BORA Protein aurora borealis in Homo sapiens

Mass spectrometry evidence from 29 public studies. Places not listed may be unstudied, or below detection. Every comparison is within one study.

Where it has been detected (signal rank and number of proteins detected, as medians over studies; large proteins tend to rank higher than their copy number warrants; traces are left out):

- RC-K8 cells — #3900 of 7800 (1 study)
- HEK293T cells — #4800 of 7600 (3 studies, 3600 to 6400)
- OCI-Ly1 cells — #4900 of 7900 (1 study)

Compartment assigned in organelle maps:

- cytosol — NCI-H2009 cells, HEK293 cells
- cytosol, including cytoskeleton — HCC827 cells, NCI-H322 cells

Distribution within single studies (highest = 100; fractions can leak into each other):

- HCC1937 cells 100, HCC1954 cells 87, BT-549 cells 68, HCC70 cells 65, down to MCF7 cells 45
- SUM149PT cells 100, CAL-51 cells 98, BT-20 cells 87, HCC1143 cells 68, down to MCF7 cells 34
- HCC1937 cells 100, HCC1599 cells 77, MDA-MB-468 cells 70, BT-549 cells 70, down to HCC2157 cells 53

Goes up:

- primary B cells isolated from human peripheral blood and cultured | EBV infection (2 days) vs uninfected | 3.1x (n=3)
- primary B cells isolated from human peripheral blood and cultured | EBV infection (4 days) vs uninfected | 3.3x (n=3)
- primary B cells isolated from human peripheral blood and cultured | EBV infection (7 days) vs uninfected | 2.7x (n=3)
- primary B cells isolated from human peripheral blood and cultured | EBV infection (14 days) vs uninfected | 2.3x (n=3)
- human HEK293T cells | MLN4924 (2 µM, 6 h) vs DMSO | 1.9x (n=3)
- human HEK293T cells | MLN4924 (2 µM, 24 h) vs DMSO | 1.9x (n=3)
- human HEK293T cells | MLN4924 vs DMSO in complete medium | 1.8x (n=4)
- human HEK293T cells | MLN4924 vs DMSO in cysteine-free medium | 1.6x (n=4)
- H9 human embryonic stem cells differentiating into induced neurons by NGN2 induction | day 1 vs day 0 of neuronal differentiation | 1.3x (n=2)
- human U251 glioblastoma cells under continuous temozolomide treatment | temozolomide for 6 days vs untreated | 2.2x (n=5)

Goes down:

- human A431 epidermoid carcinoma cells | gefitinib (48 h) vs untreated, both with control siRNA | 1.5x (n=3)
- human HCT116 cells with auxin-inducible degron-tagged UPF1 | auxin-induced UPF1 depletion (18 h) vs DMSO | 1.5x (n=5)
- human HCT116 cells with auxin-inducible degron-tagged UPF1 | auxin-induced UPF1 depletion (24 h) vs DMSO | 1.9x (n=4)
- human HT29 colorectal cancer cells | PHD2 and GSTP1 double knockout vs control | 2x (n=3)
- H9 human embryonic stem cells differentiating into induced neurons by NGN2 induction | day 2 vs day 0 of neuronal differentiation | 1.4x (n=2)
- H9 human embryonic stem cells differentiating into induced neurons by NGN2 induction | day 4 vs day 0 of neuronal differentiation | 2.1x (n=2)
- H9 human embryonic stem cells differentiating into induced neurons by NGN2 induction | day 6 vs day 0 of neuronal differentiation | 2.2x (n=2)
- H9 human embryonic stem cells differentiating into induced neurons by NGN2 induction | day 8 vs day 0 of neuronal differentiation | 3.2x (n=2); this study has 2 more such comparisons
- human KOLF2.1J iPSCs differentiated into neurons in culture | day 3 of neuronal differentiation vs undifferentiated iPSCs | quantified only in day 0 (n=5)
- human NCI-H1944 lung adenocarcinoma cells | IFN-γ (24 h) vs no IFN-γ, both with PTP4A1 siRNA | 1.4x (n=3)
- human NCI-H1944 lung adenocarcinoma cells | IFN-γ (48 h) vs no IFN-γ, both with PTP4A1 siRNA | 1.5x (n=3)
- human PANC-1 pancreatic cancer cells | RMC-7977 (24 h) vs DMSO | 2.1x (n=3)
- human PANC-1 pancreatic cancer cells | RMC-7977 (168 h) vs DMSO | 2.7x (n=3)
- human SW1222 colorectal cancer cells | hypoxia vs normoxia, both at pH 6.4 | 2.4x (n=3)
- human SW1222 colorectal cancer cells | acidic pH 6.4 vs pH 7.4, both in hypoxia | 2.4x (n=3)
- human THP-1 monocytic cells | 40 nM bis-HTE-dd-cGAMP for 18 h vs untreated | 1.7x (n=4)

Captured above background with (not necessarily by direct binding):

- streptavidin pull-downs of biotinylated proteins from human cells with doxycycline-inducible TurboID fusions | RAF1 catalytic domain-TurboID vs GFP-TurboID, both in full medium | 2x (n=3)
- streptavidin pull-downs of biotinylated proteins from human cells with doxycycline-inducible TurboID fusions | RAF1 catalytic domain-TurboID vs GFP-TurboID, both amino acid starved for 30 min | 2.3x (n=3)
- anti-HA pull-downs from human cultured cells arrested in mitosis with nocodazole and treated with BI-2536 | PLK1-3HA pull-down vs control pull-down | 27x (n=6)
- streptavidin pull-downs of APEX2-labelled proteins from human HEK293 cells expressing APEX2-fused constructs | wild-type TTP-APEX2 pull-down vs GFP-APEX2 pull-down | 2.5x (n=3)
- anti-GFP pull-downs from human HEK293T cells transiently expressing GFP-fusion proteins | GFP-TRIB3 pull-down vs GFP alone | quantified only in TRIB3 WT (n=3)
- anti-GFP pull-downs from human HEK293T cells transiently expressing GFP-fusion proteins | GFP-TRIB3 N-terminal deletion pull-down vs GFP alone | quantified only in TRIB3 dN (n=3)
- anti-GFP pull-downs from human HEK293T cells transiently expressing GFP-fusion proteins | GFP-TRIB3 C-terminal deletion pull-down vs GFP alone | quantified only in TRIB3 dC (n=3)
- APEX2 proximity-labelling streptavidin pull-downs from human U2OS Flp-In T-REx cells expressing mitochondria-anchored FRB-FIS1 | APEX2-ULK1 wild type vs APEX2 alone, both tethered to mitochondria | quantified only in ULK1 wild-type (n=3)

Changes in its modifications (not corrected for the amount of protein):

- S137 phosphorylation (Q6PGQ7): human BL-2 Burkitt lymphoma cells | 30 min anti-IgM stimulation vs unstimulated, both with DMSO solvent | 1.8x lower (n=2)
- S137 phosphorylation (Q6PGQ7): human DLD-1 cells | 10% serum (10 min) vs untreated | 16x lower (n=4)
- S137 phosphorylation (Q6PGQ7): human NCI-H358 lung cancer cells | MRTX1257 (24 h) vs DMSO | 1.6x lower (n=4)
- S252 phosphorylation (Q6PGQ7): human BT-474 cells | 10% serum (10 min) vs untreated | 1.6x lower (n=4)
- S252 phosphorylation (Q6PGQ7): human DLD-1 cells | 10% serum (10 min) vs untreated | 2.1x lower (n=4)
- S375 phosphorylation (Q6PGQ7): human DLD-1 cells | 10% serum (10 min) vs untreated | 5.4x higher (n=4)
- S558 phosphorylation (Q6PGQ7): human BL-2 Burkitt lymphoma cells | 30 min anti-IgM stimulation vs unstimulated, both with DMSO solvent | 1.4x higher (n=2)